**Protein content of mouse lung tumour-derived cells carrying Eml4-Alk variant 1, vehicle-treated [1-301 of 1807]**

Cells were derived from lung tumours in mice driven by variant 1 of the Eml4-Alk fusion, the oncogene behind a subset of human lung adenocarcinomas. They were cultured with the DMSO vehicle only and lysed whole for label-free proteomics. Each replicate comes from a tumour-derived culture from a different mouse.

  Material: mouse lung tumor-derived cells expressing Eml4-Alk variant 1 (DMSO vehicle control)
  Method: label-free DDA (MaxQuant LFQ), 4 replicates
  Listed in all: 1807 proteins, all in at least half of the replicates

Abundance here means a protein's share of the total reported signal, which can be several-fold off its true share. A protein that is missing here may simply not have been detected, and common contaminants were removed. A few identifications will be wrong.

  Actb – Actin, cytoplasmic 1 [P60710]	7.2%
  Vim – Vimentin [P20152]	2.6%
  Hsp90ab1 – Heat shock protein HSP 90-beta [P11499]	2.4%
  Hspa8 – Heat shock cognate 71 kDa protein [P63017]	2.3%
  Eef1a1 – Elongation factor 1-alpha 1 [P10126]	1.9%
  Anxa2 – Annexin A2 [P07356]	1.7%
  Pkm – Pyruvate kinase PKM [P52480]	1.7%
  H2bc4/H2bc9 – Histone H2B type 1-C/E/G [Q6ZWY9]	1.5%
  Set – Protein SET [Q9EQU5]	1.3%
  Ahnak – AHNAK nucleoprotein [E9Q616]	1.2%
  Plec – Plectin [Q9QXS1]	1.1%
  Krt8 – Keratin, type II cytoskeletal 8 [P11679]	1.1%
  Eno1 – Alpha-enolase [P17182]	1%
  Flna – Filamin-A [Q8BTM8]	1%
  Myh9 – Myosin-9 [Q8VDD5]	1%
  Ncl – Nucleolin [P09405]	1%
  H4c1 – Histone H4 [P62806]	0.96%
  Eef2 – Elongation factor 2 [P58252]	0.91%
  Gapdh – Glyceraldehyde-3-phosphate dehydrogenase [P16858]	0.88%
  Hspa5 – Endoplasmic reticulum chaperone BiP [P20029]	0.77%
  Tuba1b – Tubulin alpha-1B chain [P05213]	0.77%
  H3c2/H3c1/H3-3a/… – Histone H3.2 [P84228]	0.76%
  Hspd1 – 60 kDa heat shock protein, mitochondrial [P63038]	0.72%
  Ldha – L-lactate dehydrogenase A chain [P06151]	0.7%
  Pdia3 – Protein disulfide-isomerase A3 [P27773]	0.64%
  Msn – Moesin [P26041]	0.63%
  Lmna – Prelamin-A/C [P48678]	0.63%
  Tubb4b – Tubulin beta-4B chain [P68372]	0.61%
  Pgk1 – Phosphoglycerate kinase 1 [P09411]	0.52%
  Krt18 – Keratin, type I cytoskeletal 18 [P05784]	0.52%
  Aldoa – Fructose-bisphosphate aldolase A [P05064]	0.51%
  Anxa5 – Annexin A5 [P48036]	0.49%
  Flnb – Filamin-B [Q80X90]	0.49%
  Ppia – Peptidyl-prolyl cis-trans isomerase A [P17742]	0.48%
  Eif4a1 – Eukaryotic initiation factor 4A-I [P60843]	0.44%
  Eef1g – Elongation factor 1-gamma [Q9D8N0]	0.42%
  Actn4 – Alpha-actinin-4 [P57780]	0.42%
  Rps27a – Ubiquitin-ribosomal protein eS31 fusion protein [P62983]	0.41%
  Ywhaz – 14-3-3 protein zeta/delta [P63101]	0.41%
  Hmgb1 – High mobility group protein B1 [P63158]	0.38%
  Hsp90aa1 – Heat shock protein HSP 90-alpha [P07901]	0.38%
  Vcp – Transitional endoplasmic reticulum ATPase [Q01853]	0.38%
  Prdx1 – Peroxiredoxin-1 [P35700]	0.38%
  Rpl13 – Large ribosomal subunit protein eL13 [P47963]	0.37%
  Hnrnpa2b1 – Heterogeneous nuclear ribonucleoproteins A2/B1 [O88569]	0.37%
  Atp5f1b – ATP synthase F(1) complex catalytic subunit beta, mitochondrial [P56480]	0.36%
  Rps3a – Small ribosomal subunit protein eS1 [P97351]	0.36%
  Cfl1 – Cofilin-1 [P18760]	0.36%
  Atp5f1a – ATP synthase F(1) complex subunit alpha, mitochondrial [Q03265]	0.35%
  Rps4x – Small ribosomal subunit protein eS4 [P62702]	0.35%
  Hspa9 – Stress-70 protein, mitochondrial [P38647]	0.35%
  Hsp90b1 – Endoplasmin [P08113]	0.34%
  Rps3 – Small ribosomal subunit protein uS3 [P62908]	0.34%
  Krt19 – Keratin, type I cytoskeletal 19 [P19001]	0.32%
  Npm1 – Nucleophosmin [Q61937]	0.32%
  Rpl4 – Large ribosomal subunit protein uL4 [Q9D8E6]	0.32%
  P4hb – Protein disulfide-isomerase [P09103]	0.31%
  Ptma – Prothymosin alpha [P26350]	0.3%
  Rpl6 – Large ribosomal subunit protein eL6 [P47911]	0.3%
  Hnrnpa1 – Heterogeneous nuclear ribonucleoprotein A1 [P49312]	0.29%
  Phgdh – D-3-phosphoglycerate dehydrogenase [Q61753]	0.29%
  Rpl7a – Large ribosomal subunit protein eL8 [P12970]	0.29%
  Tkt – Transketolase [P40142]	0.29%
  Anxa3 – Annexin A3 [O35639]	0.29%
  Hnrnpa3 – Heterogeneous nuclear ribonucleoprotein A3 [Q8BG05]	0.29%
  Ran – GTP-binding nuclear protein Ran [P62827]	0.28%
  Fasn – Fatty acid synthase [P19096]	0.28%
  Hnrnpu – Heterogeneous nuclear ribonucleoprotein U [Q8VEK3]	0.27%
  Tubb5 – Tubulin beta-5 chain [P99024]	0.27%
  Anp32a – Acidic leucine-rich nuclear phosphoprotein 32 family member A [O35381]	0.26%
  Cct8 – T-complex protein 1 subunit theta [P42932]	0.26%
  Ezr – Ezrin [P26040]	0.26%
  Rpl7 – Large ribosomal subunit protein uL30 [P14148]	0.25%
  Hnrnpm – Heterogeneous nuclear ribonucleoprotein M [Q9D0E1]	0.25%
  Hist1h2ap/Hist1h2ao/Hist1h2an/… – Histone H2A type 1-P [C0HKE9]	0.25%
  Rpl5 – Large ribosomal subunit protein uL18 [P47962]	0.24%
  Pabpc1 – Polyadenylate-binding protein 1 [P29341]	0.24%
  Ddx5 – Probable ATP-dependent RNA helicase DDX5 [Q61656]	0.24%
  Myof – Myoferlin [Q69ZN7]	0.24%
  Hspa4 – Heat shock 70 kDa protein 4 [Q61316]	0.23%
  Ywhae – 14-3-3 protein epsilon [P62259]	0.22%
  Rpl29 – Large ribosomal subunit protein eL29 [P47915]	0.22%
  Ybx1 – Y-box-binding protein 1 [P62960]	0.22%
  Rrbp1 – Ribosome-binding protein 1 [Q99PL5]	0.22%
  Slc25a4 – ADP/ATP translocase 1 [P48962]	0.22%
  Rack1 – Small ribosomal subunit protein RACK1 [P68040]	0.21%
  Uba1 – Ubiquitin-like modifier-activating enzyme 1 [Q02053]	0.21%
  Cct2 – T-complex protein 1 subunit beta [P80314]	0.21%
  Nme2 – Nucleoside diphosphate kinase B [Q01768]	0.21%
  Cct3 – T-complex protein 1 subunit gamma [P80318]	0.21%
  Pgam1 – Phosphoglycerate mutase 1 [Q9DBJ1]	0.21%
  Prep – Prolyl endopeptidase [Q9QUR6]	0.21%
  Rpl18 – Large ribosomal subunit protein eL18 [P35980]	0.21%
  Nolc1 – Nucleolar and coiled-body phosphoprotein 1 [E9Q5C9]	0.2%
  Rps8 – Small ribosomal subunit protein eS8 [P62242]	0.2%
  Arhgdia – Rho GDP-dissociation inhibitor 1 [Q99PT1]	0.2%
  Eif3a – Eukaryotic translation initiation factor 3 subunit A [P23116]	0.2%
  Rpl3 – Large ribosomal subunit protein uL3 [P27659]	0.2%
  Tcp1 – T-complex protein 1 subunit alpha [P11983]	0.2%
  Ahcy – Adenosylhomocysteinase [P50247]	0.19%
  Rpl8 – Large ribosomal subunit protein uL2 [P62918]	0.19%
  Naca – Nascent polypeptide-associated complex subunit alpha [Q60817]	0.19%
  Actn1 – Alpha-actinin-1 [Q7TPR4]	0.19%
  Rps6 – Small ribosomal subunit protein eS6 [P62754]	0.19%
  Rps9 – Small ribosomal subunit protein uS4 [Q6ZWN5]	0.19%
  Hnrnpk – Heterogeneous nuclear ribonucleoprotein K [B2M1R6]	0.19%
  Srsf2 – Serine/arginine-rich splicing factor 2 [Q62093]	0.19%
  Cct6a – T-complex protein 1 subunit zeta [P80317]	0.18%
  Rps14 – Small ribosomal subunit protein uS11 [P62264]	0.18%
  Cltc – Clathrin heavy chain 1 [Q68FD5]	0.18%
  Eif4g1 – Eukaryotic translation initiation factor 4, gamma 1 [E9PVC5]	0.18%
  Mdh2 – Malate dehydrogenase, mitochondrial [P08249]	0.18%
  Cct5 – T-complex protein 1 subunit epsilon [P80316]	0.18%
  Cse1l – Exportin-2 [Q9ERK4]	0.18%
  Tpi1 – Triosephosphate isomerase [P17751]	0.17%
  Cct4 – T-complex protein 1 subunit delta [P80315]	0.17%
  Rps20 – Small ribosomal subunit protein uS10 [P60867]	0.17%
  Rps18 – Small ribosomal subunit protein uS13 [P62270]	0.17%
  Tcof1 – Treacle protein [O08784]	0.17%
  Rps2 – Small ribosomal subunit protein uS5 [P25444]	0.17%
  Sptbn1 – Spectrin beta chain, non-erythrocytic 1 [Q62261]	0.16%
  Lasp1 – LIM and SH3 domain protein 1 [Q61792]	0.16%
  Calr – Calreticulin [P14211]	0.16%
  Tln1 – Talin-1 [P26039]	0.16%
  Atp1a1 – Sodium/potassium-transporting ATPase subunit alpha-1 [Q8VDN2]	0.16%
  Rpl11 – Large ribosomal subunit protein uL5 [Q9CXW4]	0.16%
  Serpinb6 – Serpin B6 [Q60854]	0.15%
  Ddx21 – Nucleolar RNA helicase 2 [Q9JIK5]	0.15%
  Rpl14 – Large ribosomal subunit protein eL14 [Q9CR57]	0.15%
  Rps11 – Small ribosomal subunit protein uS17 [P62281]	0.15%
  H1-4 – Histone H1.4 [P43274]	0.15%
  Anxa6 – Annexin [F8WIT2]	0.15%
  Pa2g4 – Proliferation-associated protein 2G4 [P50580]	0.15%
  Mybbp1a – Myb-binding protein 1A [Q7TPV4]	0.14%
  Hnrnpf – Heterogeneous nuclear ribonucleoprotein F [Q9Z2X1]	0.14%
  Sfpq – Splicing factor, proline- and glutamine-rich [Q8VIJ6]	0.14%
  Iqgap1 – Ras GTPase-activating-like protein IQGAP1 [Q9JKF1]	0.14%
  Cct7 – T-complex protein 1 subunit eta [P80313]	0.13%
  Sptan1 – Spectrin alpha chain, non-erythrocytic 1 [A3KGU5]	0.13%
  Eef1d – Elongation factor 1-delta [P57776]	0.13%
  Pls3 – Plastin-3 [Q99K51]	0.13%
  Rplp0 – Large ribosomal subunit protein uL10 [P14869]	0.13%
  Aldh2 – Aldehyde dehydrogenase, mitochondrial [P47738]	0.13%
  Impdh2 – Inosine-5'-monophosphate dehydrogenase 2 [P24547]	0.13%
  Hnrnpab – Heterogeneous nuclear ribonucleoprotein A/B [Q99020]	0.13%
  Eprs1 – Bifunctional glutamate/proline--tRNA ligase [Q8CGC7]	0.13%
  H1-5 – Histone H1.5 [P43276]	0.12%
  Rpl27 – Large ribosomal subunit protein eL27 [P61358]	0.12%
  Rps15a – Small ribosomal subunit protein uS8 [P62245]	0.12%
  Kpnb1 – Importin subunit beta-1 [P70168]	0.12%
  Dync1h1 – Cytoplasmic dynein 1 heavy chain 1 [Q9JHU4]	0.12%
  Srrm2 – Serine/arginine repetitive matrix protein 2 [Q8BTI8]	0.12%
  Pfn1 – Profilin-1 [P62962]	0.12%
  Rpl15 – Large ribosomal subunit protein eL15 [Q9CZM2]	0.12%
  Anxa1 – Annexin A1 [P10107]	0.11%
  Cfdp1 – Craniofacial development protein 1 [O88271]	0.11%
  Srsf1 – Serine/arginine-rich splicing factor 1 [Q6PDM2]	0.11%
  Rpl23a – Large ribosomal subunit protein uL23 [P62751]	0.11%
  Paics – Bifunctional phosphoribosylaminoimidazole carboxylase/phosphoribosylaminoimidazole succinocarboxamide synthetase [Q9DCL9]	0.11%
  Anp32b – Acidic leucine-rich nuclear phosphoprotein 32 family member B [Q9EST5]	0.11%
  Stip1 – Stress-induced-phosphoprotein 1 [Q60864]	0.11%
  Eif3b – Eukaryotic translation initiation factor 3 subunit B [Q8JZQ9]	0.11%
  Ddx3x/D1Pas1 – ATP-dependent RNA helicase DDX3X [Q62167]	0.11%
  Rps16 – Small ribosomal subunit protein uS9 [P14131]	0.11%
  Fkbp4 – Peptidyl-prolyl cis-trans isomerase FKBP4 [P30416]	0.1%
  Eif4b – Eukaryotic translation initiation factor 4B [Q8BGD9]	0.1%
  Trim28 – Transcription intermediary factor 1-beta [Q62318]	0.1%
  Rpl10a – Large ribosomal subunit protein uL1 [P53026]	0.1%
  St13 – Hsc70-interacting protein [Q99L47]	0.1%
  Hnrnpc – Heterogeneous nuclear ribonucleoproteins C1/C2 [Q9Z204]	0.1%
  Rpsa – Small ribosomal subunit protein uS2 [P14206]	0.1%
  Akr1b1 – Aldo-keto reductase family 1 member B1 [P45376]	0.1%
  Atic – Bifunctional purine biosynthesis protein ATIC [Q9CWJ9]	0.1%
  Hnrnpl – Heterogeneous nuclear ribonucleoprotein L [Q8R081]	0.1%
  Ugdh – UDP-glucose 6-dehydrogenase [O70475]	0.099%
  Canx – Calnexin [P35564]	0.099%
  Tpm3-rs7 – Tropomyosin 3, related sequence 7 [D3Z2H9]	0.099%
  Hspe1 – 10 kDa heat shock protein, mitochondrial [Q64433]	0.099%
  Vcl – Vinculin [Q64727]	0.098%
  Cttn – Src substrate cortactin [Q60598]	0.098%
  Rplp2 – Large ribosomal subunit protein P2 [P99027]	0.098%
  Rpl26 – Large ribosomal subunit protein uL24 [P61255]	0.097%
  Psat1 – Phosphoserine aminotransferase [Q99K85]	0.097%
  Wdr1 – WD repeat-containing protein 1 [O88342]	0.097%
  Cad – Multifunctional protein CAD [B2RQC6]	0.096%
  Rps23 – Small ribosomal subunit protein uS12 [P62267]	0.096%
  Lmnb1 – Lamin-B1 [P14733]	0.095%
  Snd1 – Staphylococcal nuclease domain-containing protein 1 [Q78PY7]	0.095%
  Eif3c – Eukaryotic translation initiation factor 3 subunit C [Q8R1B4]	0.094%
  Ganab – Neutral alpha-glucosidase AB [Q8BHN3]	0.093%
  Rps5 – Small ribosomal subunit protein uS7 [P97461]	0.093%
  Pdia4 – Protein disulfide-isomerase A4 [P08003]	0.093%
  Pgd – 6-phosphogluconate dehydrogenase, decarboxylating [Q9DCD0]	0.092%
  Cap1 – Adenylyl cyclase-associated protein 1 [P40124]	0.092%
  Hmgb2 – High mobility group protein B2 [P30681]	0.091%
  Aco2 – Aconitate hydratase, mitochondrial [Q99KI0]	0.091%
  Nono – Non-POU domain-containing octamer-binding protein [Q99K48]	0.091%
  Smap – Small acidic protein [Q9R0P4]	0.09%
  Kars1 – Lysine--tRNA ligase [Q99MN1]	0.09%
  Hdlbp – Vigilin [Q8VDJ3]	0.09%
  Fscn1 – Fascin [Q61553]	0.09%
  Nedd4 – E3 ubiquitin-protein ligase NEDD4 [P46935]	0.089%
  Rps7 – Small ribosomal subunit protein eS7 [P62082]	0.088%
  Psmd2 – 26S proteasome non-ATPase regulatory subunit 2 [Q8VDM4]	0.088%
  Lgals1 – Galectin-1 [P16045]	0.087%
  Glud1 – Glutamate dehydrogenase 1, mitochondrial [P26443]	0.086%
  Sod1 – Superoxide dismutase [Cu-Zn] [P08228]	0.086%
  Tpt1 – Translationally-controlled tumor protein [P63028]	0.086%
  Lgals3 – Galectin-3 [P16110]	0.084%
  Rpl10/Rpl10l – Large ribosomal subunit protein uL16 [Q6ZWV3]	0.084%
  Gpi – Glucose-6-phosphate isomerase [P06745]	0.084%
  Cdk1 – Cyclin-dependent kinase 1 [P11440]	0.084%
  Anp32e – Acidic leucine-rich nuclear phosphoprotein 32 family member E [P97822]	0.084%
  Gdi2 – Rab GDP dissociation inhibitor beta [Q61598]	0.084%
  Tufm – Elongation factor Tu, mitochondrial [Q8BFR5]	0.083%
  Dhx9 – ATP-dependent RNA helicase A [O70133]	0.082%
  Rpl31 – Large ribosomal subunit protein eL31 [P62900]	0.082%
  Rpl28 – Large ribosomal subunit protein eL28 [P41105]	0.08%
  Slc25a3 – Solute carrier family 25 member 3 [Q8VEM8]	0.08%
  Tpm1 – Tropomyosin 1, alpha [E9Q450]	0.079%
  Ssb – Lupus La protein homolog [P32067]	0.078%
  H1-0 – Histone H1.0 [P10922]	0.078%
  Nes – Nestin [Q6P5H2]	0.077%
  Hsph1 – Heat shock protein 105 kDa [Q61699]	0.077%
  Rpl24 – Large ribosomal subunit protein eL24 [Q8BP67]	0.076%
  Rpl18a – Large ribosomal subunit protein eL20 [P62717]	0.076%
  Atp2a2 – Sarcoplasmic/endoplasmic reticulum calcium ATPase 2 [O55143]	0.076%
  Ptbp1 – Polypyrimidine tract-binding protein 1 [P17225]	0.075%
  Serbp1 – SERPINE1 mRNA-binding protein 1 [Q9CY58]	0.074%
  Tfrc – Transferrin receptor protein 1 [Q62351]	0.074%
  Txn – Thioredoxin [P10639]	0.074%
  Rbbp7 – Histone-binding protein RBBP7 [Q60973]	0.073%
  Vars1 – Valine--tRNA ligase [Q9Z1Q9]	0.073%
  Rpl32 – Large ribosomal subunit protein eL32 [P62911]	0.072%
  Rpn1 – Dolichyl-diphosphooligosaccharide--protein glycosyltransferase subunit 1 [Q91YQ5]	0.072%
  Rpl12 – Large ribosomal subunit protein uL11 [P35979]	0.072%
  Rps13 – Small ribosomal subunit protein uS15 [P62301]	0.071%
  Cdc37 – Hsp90 co-chaperone Cdc37 [Q61081]	0.071%
  Ruvbl2 – RuvB-like 2 [Q9WTM5]	0.07%
  G3bp1 – Ras GTPase-activating protein-binding protein 1 [P97855]	0.07%
  Eif2s3x – Eukaryotic translation initiation factor 2 subunit 3, X-linked [Q9Z0N1]	0.07%
  H1-3 – Histone H1.3 [P43277]	0.069%
  Csde1 – Cold shock domain-containing protein E1 [Q91W50]	0.069%
  Tmpo – Lamina-associated polypeptide 2, isoforms beta/delta/epsilon/gamma [Q61029]	0.068%
  Prdx2 – Peroxiredoxin-2 [Q61171]	0.068%
  Matr3 – Matrin-3 [Q8K310]	0.068%
  Rpl19 – Large ribosomal subunit protein eL19 [P84099]	0.068%
  Caprin1 – Caprin-1 [Q60865]	0.067%
  Rpl27a – Large ribosomal subunit protein uL15 [P14115]	0.066%
  Rpl17 – Large ribosomal subunit protein uL22 [Q9CPR4]	0.066%
  Srsf6 – Serine/arginine-rich splicing factor 6 [Q3TWW8]	0.066%
  Nap1l4 – Nucleosome assembly protein 1-like 4 [Q78ZA7]	0.066%
  Hyou1 – Hypoxia up-regulated protein 1 [Q9JKR6]	0.066%
  Nop56 – Nucleolar protein 56 [Q9D6Z1]	0.066%
  Rpl35 – Large ribosomal subunit protein uL29 [Q6ZWV7]	0.065%
  Tjp2 – Tight junction protein 2 [Q9Z0U1]	0.065%
  Smc4 – Structural maintenance of chromosomes protein 4 [Q8CG47]	0.065%
  Septin7 – Septin-7 [O55131]	0.065%
  Top2a – DNA topoisomerase 2-alpha [Q01320]	0.065%
  Shmt2 – Serine hydroxymethyltransferase, mitochondrial [Q9CZN7]	0.065%
  Esd – S-formylglutathione hydrolase [Q9R0P3]	0.064%
  Rars1 – Arginine--tRNA ligase, cytoplasmic [Q9D0I9]	0.064%
  Dhx15 – ATP-dependent RNA helicase DHX15 [O35286]	0.064%
  Vdac1 – Non-selective voltage-gated ion channel VDAC1 [Q60932]	0.063%
  Srsf7 – Serine/arginine-rich splicing factor 7 [Q8BL97]	0.063%
  Aars1 – Alanine--tRNA ligase, cytoplasmic [Q8BGQ7]	0.062%
  Hnrnpd – Heterogeneous nuclear ribonucleoprotein D0 [Q60668]	0.062%
  Septin2 – Septin-2 [P42208]	0.062%
  Clic1 – Chloride intracellular channel protein 1 [Q9Z1Q5]	0.062%
  Rbmxl1 – RNA binding motif protein, X-linked-like-1 [Q91VM5]	0.061%
  Tpr – Nucleoprotein TPR [F6ZDS4]	0.061%
  Psmd3 – 26S proteasome non-ATPase regulatory subunit 3 [P14685]	0.061%
  Nudc – Nuclear migration protein nudC [O35685]	0.06%
  Slc25a5 – ADP/ATP translocase 2 [P51881]	0.06%
  Ddb1 – DNA damage-binding protein 1 [Q3U1J4]	0.06%
  Eftud2 – 116 kDa U5 small nuclear ribonucleoprotein component [O08810]	0.06%
  Mthfd1 – C-1-tetrahydrofolate synthase, cytoplasmic [Q922D8]	0.059%
  Akr1b8 – Aldose reductase-related protein 2 [P45377]	0.059%
  Ppid – Peptidyl-prolyl cis-trans isomerase D [Q9CR16]	0.059%
  Rbm3 – RNA-binding protein 3 [O89086]	0.059%
  Psma7 – Proteasome subunit alpha type-7 [Q9Z2U0]	0.058%
  Ckap4 – Cytoskeleton-associated protein 4 [Q8BMK4]	0.058%
  Rab1a – small monomeric GTPase [Q5SW88]	0.058%
  Rps24 – Small ribosomal subunit protein eS24 [P62849]	0.058%
  Mrto4 – mRNA turnover protein 4 homolog [Q9D0I8]	0.058%
  Prdx4 – Peroxiredoxin-4 [O08807]	0.058%
  Vdac2 – Non-selective voltage-gated ion channel VDAC2 [Q60930]	0.057%
  Syncrip – Heterogeneous nuclear ribonucleoprotein Q [A0A0R4J259]	0.057%
  Phb2 – Prohibitin-2 [O35129]	0.057%
  Dars1 – Aspartate--tRNA ligase, cytoplasmic [Q922B2]	0.057%
  Cald1 – Caldesmon 1 [E9QA15]	0.056%
  Septin11 – Septin-11 [Q8C1B7]	0.056%
  Calu – Calumenin [O35887]	0.056%
  Dsp – Desmoplakin [E9Q557]	0.056%
  Ddx39b – Spliceosome RNA helicase Ddx39b [Q9Z1N5]	0.056%
  Gmps – GMP synthase [glutamine-hydrolyzing] [Q3THK7]	0.055%
  Anxa4 – Annexin A4 [P97429]	0.055%
  Raly – RNA-binding protein Raly [Q64012]	0.054%
  Psmc2 – 26S proteasome regulatory subunit 7 [P46471]	0.054%
  Hnrnph1 – Heterogeneous nuclear ribonucleoprotein H [O35737]	0.054%
  Acly – ATP-citrate synthase [Q91V92]	0.054%

Cytoskeletal proteins (cytoplasmic actin, vimentin, plectin, filamin-A), chaperones and glycolytic enzymes lead the list, as expected for cultured cells. The simple-epithelial keratins 8 and 18 are prominent alongside vimentin, which fits an adenocarcinoma-derived line with some mesenchymal character.